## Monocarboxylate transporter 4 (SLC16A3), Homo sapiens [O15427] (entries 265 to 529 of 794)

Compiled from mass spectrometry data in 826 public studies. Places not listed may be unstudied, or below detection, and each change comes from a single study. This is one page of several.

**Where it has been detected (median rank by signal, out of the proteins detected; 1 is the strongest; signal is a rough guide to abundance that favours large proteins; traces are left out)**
- JHOC-5 cells  no. 2000 of 6900 (2 studies, 1300 to 2800)
- BJ fibroblasts  no. 1200 of 2500 (1 study)
- olfactory neuroepithelial cells  no. 1300 of 2900 (1 study)
- synovial fibroblasts  no. 1900 of 6000 (1 study)
- HL-60 cells  no. 1800 of 5500 (4 studies, 790 to 3000)
- 1BR3-hTERT cells  no. 2100 of 7400 (1 study)
- H1975 cells  no. 1400 of 3000 (1 study)
- iPSC-derived cardiomyocytes  no. 1900 of 6000 (5 studies, 830 to 3500)
- T2 cells  no. 1700 of 4700 (1 study)
- skeletal muscle  no. 1400 of 3000 (7 studies, 770 to 1600)
- myoblasts  no. 1300 of 2700 (2 studies, 870 to 1700)
- pancreatic cancer cells  no. 2000 of 6300 (3 studies, 840 to 2900)
- peripheral blood mononuclear cells  no. 2000 of 6100 (4 studies, 1300 to 2400)
- PEO1 cells  no. 2000 of 6300 (1 study)
- HPAC cells  no. 1700 of 4300 (2 studies, 1400 to 1900)
- monocyte-derived dendritic cells  no. 1200 of 2100 (1 study)
- Panc 10.05 cells  no. 1900 of 5500 (1 study)
- TIG-3 cells  no. 2100 of 6700 (1 study)
- Hep3B2.1-7 cells  no. 2100 of 6600 (1 study)
- SW480 and SW620 cells  no. 1600 of 3700 (1 study)
- K029A cells  no. 2100 of 6600 (1 study)
- CD8+ T cell clones  no. 1400 of 2800 (1 study)
- Caki-1 cells  no. 1500 of 3400 (1 study)
- kidney organoids  no. 1700 of 4200 (1 study)
- stem cell-derived cardiomyocyte aggregates  no. 1700 of 4000 (1 study)
- meibomian gland carcinoma cells  no. 1700 of 3800 (1 study)
- C-28/I2 cells  no. 1700 of 3800 (1 study)
- type 2 skeletal muscle fibers  no. 1200 of 1900 (1 study)
- iPSC-derived midbrain dopaminergic neurons  no. 2300 of 6800 (2 studies, 1700 to 2800)
- HEL92.1.7 cells  no. 2100 of 5800 (1 study)
- metastatic pancreatic ductal adenocarcinoma tumor  no. 2300 of 7000 (1 study)
- SKOV3-IP1 cells  no. 2200 of 6300 (1 study)
- HAP1 cells  no. 2300 of 7000 (10 studies, middle half 2100 to 2800)
- Calu-3 cells (Homo sapiens with Severe acute respiratory syndrome coronavirus 2)  no. 2400 of 7400 (4 studies, 950 to 4000)
- cytotrophoblast progenitor cells  no. 1500 of 2900 (1 study)
- Ishikawa cells  no. 2100 of 5400 (2 studies, 1300 to 2900)
- prostate tumor orthograft (Homo sapiens with Mus musculus)  no. 1500 of 3000 (1 study)
- AGS cells  no. 2100 of 5300 (3 studies, 1300 to 3000)
- colorectal tumor  no. 2900 of 10000 (1 study)
- HFE cells  no. 1200 of 1700 (1 study)
- DLD-1 cells  no. 2400 of 6800 (4 studies, 2000 to 3900)
- keratinocytes  no. 1800 of 4000 (3 studies, 1800 to 2200)
- lentoid bodies  no. 2700 of 8700 (1 study)
- MIA PaCa-2 cells  no. 2200 of 5600 (8 studies, middle half 1200 to 2600)
- CD8+ CAR-T cells  no. 2300 of 6400 (1 study)
- cardiac microtissue  no. 1700 of 3300 (1 study)
- CFPAC-1 cells  no. 1400 of 2300 (1 study)
- KM12 cells  no. 2200 of 5500 (2 studies, 1400 to 3000)
- dental pulp stem cells  no. 1900 of 4400 (1 study)
- fibroblasts (Homo sapiens with Human betaherpesvirus 5)  no. 2400 of 6900 (1 study)
- colon cancer cells  no. 2300 of 6100 (1 study)
- T cells  no. 1900 of 4000 (5 studies, 1100 to 2500)
- HCCLM3 cells  no. 2300 of 5800 (1 study)
- KG-1a cells  no. 2300 of 6000 (1 study)
- intermediate monocytes  no. 1900 of 4100 (1 study)
- cortical organoids  no. 2100 of 4800 (3 studies, 1300 to 3100)
- pancreatic tumor epithelium  no. 1700 of 3200 (1 study)
- myoblasts (Homo sapiens with Zika virus)  no. 1800 of 3300 (1 study)
- embryoid bodies  no. 2100 of 4700 (1 study)
- 451Lu cells  no. 1900 of 4000 (1 study)
- aortic smooth muscle cells  no. 2200 of 5300 (1 study)
- Hs 578T cells  no. 2300 of 5800 (1 study)
- NUGC-4 cells  no. 1500 of 2300 (1 study)
- OVCAR-3 cells  no. 2900 of 8700 (2 studies, 2400 to 3400)
- A549 cells  no. 2600 of 7200 (17 studies, middle half 2100 to 3700)
- LS180 cells  no. 3200 of 11000 (1 study)
- low-grade serous ovarian carcinoma cell lines  no. 2300 of 5500 (1 study)
- skeletal muscle myotubes  no. 1900 of 3600 (1 study)
- trophectoderm stem cells  no. 1700 of 3000 (1 study)
- adipose-derived stem cells  no. 1700 of 3100 (1 study)
- trophectoderm-like cells  no. 2900 of 8600 (1 study)
- AsPC-1 cells  no. 2600 of 6700 (1 study)
- temporal artery  no. 2100 of 4200 (1 study)
- choroid plexus organoids  no. 2500 of 6300 (1 study)
- BJ-5ta cells  no. 2600 of 6400 (1 study)
- PL45 cells  no. 1600 of 2500 (1 study)
- RKO cells  no. 2300 of 5200 (7 studies, 1600 to 3400)
- HSB-2 cells  no. 1800 of 3300 (1 study)
- esophagus  no. 2000 of 3800 (2 studies, 830 to 3200)
- ECRF24 cells  no. 1900 of 3300 (1 study)
- LS174T cells  no. 2200 of 4700 (2 studies)
- pelvis  no. 2400 of 5400 (1 study)
- lung  no. 2500 of 5800 (5 studies, 1800 to 5700)
- breast cell lines  no. 1600 of 2300 (1 study)
- peripheral blood AML blasts  no. 2500 of 5500 (1 study)
- SeAx cells  no. 2000 of 3500 (1 study)
- vertebra  no. 2500 of 5700 (1 study)
- HFFF-TERT fibroblasts (Homo sapiens with Vaccinia virus)  no. 2800 of 6900 (2 studies, 1800 to 3800)
- lung tumor  no. 2400 of 5100 (4 studies, 1900 to 3600)
- luminal progenitor cells  no. 2600 of 5800 (1 study)
- SUM159PT cells  no. 2500 of 5600 (4 studies, 1600 to 3300)
- NCI-H1568 cells  no. 2900 of 7200 (1 study)
- SK-N-SH cells (Homo sapiens with West Nile virus)  no. 1900 of 3200 (1 study)
- brain microvascular endothelial cells  no. 2400 of 5100 (4 studies, 1600 to 2700)
- blood  no. 2000 of 3400 (1 study)
- ovarian tumor  no. 2900 of 7300 (3 studies, 2000 to 3900)
- Tig120 fibroblasts  no. 2000 of 3500 (1 study)
- SK-N-SH cells  no. 2000 of 3300 (1 study)
- Kasumi-1 cells  no. 2500 of 5200 (2 studies, 1500 to 3500)
- NCI-H660 cells  no. 3400 of 9500 (1 study)
- GP2d cells  no. 2700 of 6200 (1 study)
- A549 cells (Homo sapiens with Influenza A virus)  no. 3300 of 8600 (3 studies, 690 to 3300)
- CHME3 cells  no. 2200 of 3800 (1 study)
- Calu-3 cells  no. 3100 of 7400 (2 studies, 2400 to 3800)
- HCT-15 cells  no. 2700 of 5900 (2 studies, 1900 to 3600)
- osteosarcoma cells  no. 3000 of 7100 (1 study)
- cardiac organoids  no. 2100 of 3400 (1 study)
- HaCaT cells  no. 3400 of 9000 (2 studies, 2800 to 4000)
- NCI-H1650 cells  no. 2100 of 3300 (1 study)
- DAOY cells  no. 2800 of 5900 (2 studies, 1200 to 4300)
- coronary artery endothelial cells  no. 2500 of 4800 (1 study)
- naive pluripotent stem cells  no. 2400 of 4300 (1 study)
- A549-ACE2 cells (Homo sapiens with Severe acute respiratory syndrome-related coronavirus)  no. 2800 of 5700 (1 study)
- HSMM-C3 cells  no. 2300 of 4100 (1 study)
- RPMI-8226 cells  no. 2900 of 6200 (2 studies, 2800 to 3000)
- peripheral blood leukemia cells  no. 2700 of 5600 (3 studies, 2700 to 3200)
- brainstem  no. 2300 of 4000 (1 study)
- THP-1 macrophages (Homo sapiens with Vaccinia virus)  no. 3200 of 7200 (1 study)
- HUVEC-CS cells  no. 2900 of 5900 (1 study)
- endothelial cells  no. 2400 of 4300 (1 study)
- T47D cells  no. 2800 of 5700 (4 studies, 1400 to 3400)
- KYSE-270 cells  no. 3400 of 8300 (1 study)
- SaOS-2 cells  no. 2800 of 5400 (2 studies, 1500 to 4100)
- SK-N-SH cells (Homo sapiens with Japanese encephalitis virus)  no. 2200 of 3200 (1 study)
- fibroblasts (Homo sapiens with Murine respirovirus)  no. 3300 of 7300 (1 study)
- leukemic stem/progenitor cells  no. 3400 of 7800 (1 study)
- pancreas  no. 3100 of 6400 (2 studies, 2400 to 3700)
- KBM-7 cells  no. 3300 of 7500 (1 study)
- pancreatic cancer cell lines  no. 2300 of 3500 (1 study)
- LOUCY cells  no. 2300 of 3600 (1 study)
- oral squamous cell carcinoma  no. 2600 of 4600 (1 study)
- activated CD4+ T cells  no. 2300 of 3400 (1 study)
- A1847 cells  no. 2600 of 4400 (1 study)
- N/TERT keratinocytes  no. 2700 of 4700 (1 study)
- 22Rv1 cells  no. 2900 of 5600 (4 studies, 1400 to 4400)
- patient-derived tumoroids  no. 3200 of 6600 (1 study)
- BT-549 cells  no. 3400 of 7200 (2 studies, 3100 to 3700)
- SK-MEL-239 cells  no. 2700 of 4700 (1 study)
- melanoma  no. 3400 of 7300 (1 study)
- Merkel cell carcinoma xenograft tumor (Homo sapiens with Mus musculus)  no. 4200 of 11000 (1 study)
- HFFF-TERT fibroblasts (Homo sapiens with Human betaherpesvirus 5)  no. 3400 of 7000 (2 studies, 3000 to 3800)
- OV231 cells  no. 3500 of 7200 (1 study)
- SW1463 cells  no. 3800 of 8600 (1 study)
- skull  no. 2900 of 5100 (1 study)
- CD34+ hematopoietic stem/progenitor cells  no. 3400 of 7000 (1 study)
- colorectal cancer organoids  no. 3300 of 6300 (2 studies, 2800 to 3700)
- HCC1937 cells  no. 2600 of 4100 (1 study)
- AMO-1 cells  no. 3000 of 5300 (1 study)
- ME-1 cells  no. 3100 of 5800 (1 study)
- lung adenocarcinoma cells  no. 3500 of 7100 (2 studies, 2500 to 4500)
- colon organoids  no. 3600 of 7500 (1 study)
- soleus muscle  no. 2800 of 4700 (2 studies, 1800 to 3900)
- iPSC-derived neuronal cells  no. 3600 of 7600 (1 study)
- craniopharyngioma  no. 2500 of 3600 (1 study)
- KM12L4a cells  no. 3100 of 5600 (1 study)
- pancreatic neuroendocrine neoplasm  no. 3500 of 7000 (1 study)
- colon  no. 2900 of 4600 (4 studies, 2400 to 4600)
- nasal mucosa  no. 2700 of 4000 (1 study)
- cervical squamous cell carcinoma cells  no. 3400 of 6300 (1 study)
- jejunal enterocytes  no. 3300 of 6200 (1 study)
- colon mucosa  no. 2900 of 4600 (2 studies, 2500 to 3200)
- SCC13 cells  no. 2800 of 4400 (1 study)
- A549-ACE2 cells (Homo sapiens with Severe acute respiratory syndrome coronavirus 2)  no. 3300 of 6000 (2 studies, 3300 to 3400)
- A549-ACE2 cells  no. 3300 of 6000 (2 studies, 3200 to 3400)
- OCI-Ly1 cells  no. 3800 of 7900 (1 study)
- BT-474 cells  no. 3800 of 7700 (2 studies, 2900 to 4700)
- A549 cells (Homo sapiens with Human adenovirus C serotype 5)  no. 3200 of 5600 (1 study)
- MDA-MB-468 cells  no. 3300 of 5600 (1 study)
- kidney  no. 3000 of 4600 (2 studies, 1900 to 4100)
- UT-7 cells  no. 3400 of 5900 (1 study)
- fibroblasts (Homo sapiens with human cytomegalovirus)  no. 3600 of 6600 (1 study)
- SET-2 cells  no. 3400 of 5900 (1 study)
- 293T cells  no. 4000 of 7600 (1 study)
- embryonic stem cells  no. 4300 of 8900 (3 studies, 3000 to 5000)
- U-87 MG cells  no. 3900 of 7400 (3 studies, 1300 to 4400)
- thoracic aorta  no. 3800 of 6800 (1 study)
- giant cell tumor of bone cells  no. 3900 of 7000 (1 study)
- Caco-2 cells (Homo sapiens with Severe acute respiratory syndrome coronavirus 2)  no. 3700 of 6300 (2 studies, 2500 to 4800)
- NCI-H929 cells  no. 4300 of 8500 (1 study)
- 293T cells (Homo sapiens with Severe acute respiratory syndrome coronavirus 2)  no. 4000 of 7600 (1 study)
- LP-1 cells  no. 4200 of 8100 (1 study)
- DKFZ-BT40 cells  no. 3500 of 5600 (1 study)
- testis  no. 3500 of 5700 (1 study)
- breast tumor  no. 3400 of 5400 (2 studies, 2200 to 4700)
- MOLT-4 cells  no. 3700 of 6100 (1 study)
- pancreatic tumor  no. 4400 of 8200 (2 studies)
- Burkitt lymphoma tumor  no. 3400 of 4900 (1 study)
- MD55A3 cells  no. 4300 of 7700 (1 study)
- JJN-3 cells  no. 4500 of 8400 (1 study)
- Caco-2 cells  no. 3900 of 6300 (2 studies, 3200 to 4600)
- EOL-1 cells  no. 3800 of 5900 (1 study)
- BT-20 cells  no. 4500 of 8100 (1 study)
- mobilized peripheral blood CD34+ cells  no. 4600 of 8300 (1 study)
- synovial membrane  no. 4200 of 7000 (1 study)
- MCF-7 cells  no. 4500 of 7800 (7 studies, 2400 to 5200)
- A549 cells (Homo sapiens with Simian adenovirus Y25 with Severe acute respiratory syndrome coronavirus 2)  no. 4100 of 6400 (1 study)
- pluripotent stem cells  no. 3900 of 5600 (1 study)
- TEX cells  no. 4200 of 6800 (1 study)
- prostate cancer organoids  no. 4400 of 7100 (1 study)
- MEL202 R625G-DEG cells  no. 4600 of 7900 (1 study)
- bone marrow plasma cells  no. 4100 of 5900 (1 study)
- iPSC-derived neural cells  no. 4900 of 8300 (1 study)
- Jurkat cells  no. 4700 of 7500 (5 studies, 3700 to 5000)
- SH-SY5Y cells  no. 5100 of 9000 (2 studies, 4300 to 5900)
- hESC-derived organoids  no. 4600 of 7200 (1 study)
- mammary xenograft tumor (Homo sapiens with Mus musculus)  no. 5100 of 8100 (1 study)
- induced pluripotent stem cells  no. 5300 of 7800 (3 studies, 3100 to 6600)
- iPSC-derived dopaminergic neurons  no. 5800 of 8800 (1 study)

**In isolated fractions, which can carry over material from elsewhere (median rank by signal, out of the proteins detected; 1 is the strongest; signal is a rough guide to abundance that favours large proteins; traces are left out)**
- ARPE-19 cells, early endosomes  no. 19 of 2600 (1 study)
- ARPE-19 cells, late endosomes  no. 41 of 2400 (1 study)
- A549 cells, early endosomes (Homo sapiens with Influenza A virus)  no. 76 of 7400 (1 study)
- PANC-1 cells, extracellular vesicles  no. 45 of 2500 (1 study)
- ARPE-19 cells, extracellular vesicles  no. 45 of 1700 (1 study)
- vascular smooth muscle cells, extracellular vesicles  no. 88 of 3900 (1 study)
- PANC-1 cells, cell surface  no. 55 of 1400 (1 study)
- HCT116 cells, membranes  no. 96 of 3800 (1 study)
- PLB-985 cells, extracellular vesicles (Homo sapiens with Aspergillus fumigatus)  no. 75 of 1500 (1 study)
- MDA-MB-231 cells, cell surface  no. 41 of 450 (1 study)
- A549 cells, late endosomes (Homo sapiens with Influenza A virus)  no. 170 of 7200 (1 study)
- PLB-985 cells, extracellular vesicles  no. 76 of 1500 (1 study)
- 786-O cells, extracellular vesicles  no. 55 of 690 (1 study)
- lung adenocarcinoma cell lines, membranes  no. 110 of 2200 (1 study)
- MIA PaCa-2 cells, cell surface  no. 93 of 1300 (1 study)
- SW480 cells, extracellular vesicles  no. 110 of 1600 (2 studies)
- PC-3 cells, extracellular vesicles  no. 82 of 830 (2 studies, 45 to 120)
- HCT116 cells, extracellular vesicles  no. 100 of 1200 (2 studies, 88 to 120)
- Kelly cells, plasma membrane  no. 200 of 3400 (1 study)
- monocyte-derived macrophages, cell surface  no. 100 of 890 (1 study)
- C91/PL cells, virions (Homo sapiens with Human T-lymphotropic virus 1)  no. 170 of 2100 (1 study)
- dermal fibroblasts, extracellular matrix  no. 140 of 1400 (1 study)
- trophectoderm stem cells, cell surface  no. 130 of 1000 (1 study)
- PNT2 cells, membranes  no. 220 of 3000 (1 study)
- BEAS-2B cells, cytoplasm  no. 260 of 3800 (1 study)
- U-87 MG cells, extracellular vesicles  no. 63 of 210 (1 study)
- MDA-MB-231 cells, extracellular vesicles  no. 160 of 1200 (7 studies, 55 to 240)
- MCF10A cells, extracellular vesicles  no. 220 of 2100 (1 study)
- fibroblasts, mitochondria-enriched membranes  no. 270 of 3100 (1 study)
- N/TERT keratinocytes, cell surface  no. 260 of 2800 (1 study)
- MOLM-14 cells, extracellular vesicles  no. 260 of 2800 (1 study)
- HUVEC, extracellular matrix deposit  no. 210 of 1700 (1 study)
- IMR-90 cells, soluble fraction  no. 440 of 7100 (1 study)
- OVCAR-8 cells, cell surface  no. 190 of 1300 (1 study)
- cardiac progenitor cells, extracellular vesicles  no. 180 of 1100 (2 studies, 31 to 330)
- pancreatic stellate cells, cell surface  no. 230 of 1800 (1 study)
- IMR-90 cells, lysosomes  no. 210 of 1300 (1 study)
- glioma cells, extracellular vesicles  no. 180 of 980 (1 study)
- HT-29 cells, extracellular vesicles  no. 300 of 2300 (1 study)
- HF-TERT fibroblasts, cell surface (Homo sapiens with human cytomegalovirus)  no. 260 of 1700 (1 study)
- brain microvascular endothelial cells, extracellular vesicles (Homo sapiens with Escherichia coli)  no. 230 of 1200 (1 study)
- placental mesenchymal stromal cells, extracellular vesicles  no. 190 of 880 (1 study)
- umbilical vein endothelial cells, mitochondria (Homo sapiens with Acinetobacter baumannii)  no. 360 of 2600 (1 study)
- monocyte-derived macrophages, culture medium  no. 220 of 930 (1 study)
- trophectoderm stem cells, extracellular vesicles  no. 360 of 2300 (1 study)
- Ewing sarcoma xenograft tumors, plasma membrane (Homo sapiens with Mus musculus)  no. 340 of 1800 (1 study)
- brain microvascular endothelial cells, extracellular vesicles  no. 310 of 1500 (1 study)
- MOLM-13 cells, mitochondria  no. 360 of 2100 (1 study)
- virions (Human betaherpesvirus 5 with Homo sapiens)  no. 380 of 2300 (2 studies, 230 to 520)
- SK-BR-3 cells, membranes  no. 390 of 2500 (1 study)
- HFFF-TERT fibroblasts, cell surface  no. 360 of 1900 (2 studies, 340 to 380)
- myoblasts, membranes  no. 460 of 3000 (1 study)
- COLO 205 cells, extracellular vesicles  no. 390 of 2100 (1 study)
- retinal pigment epithelium, mitochondria-enriched fraction  no. 560 of 4100 (1 study)
- MRC-5 cells, membranes  no. 480 of 2800 (1 study)
- umbilical vein endothelial cells, mitochondria  no. 520 of 2900 (1 study)
- PANC-1 cells, culture medium  no. 390 of 1600 (1 study)